Phenylalanyl-tRNA synthetase beta subunit (A8E4P2), Bos taurus

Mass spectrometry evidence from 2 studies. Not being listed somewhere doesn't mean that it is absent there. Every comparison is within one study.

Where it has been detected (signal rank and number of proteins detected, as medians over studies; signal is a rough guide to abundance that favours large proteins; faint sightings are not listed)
8-12 cell embryo: rank 350 of 1600 (1 study)
blastocyst: rank 480 of 2000 (1 study)
embryo: rank 740 of 1700 (1 study)
4-6 cell embryo: rank 1100 of 1600 (1 study)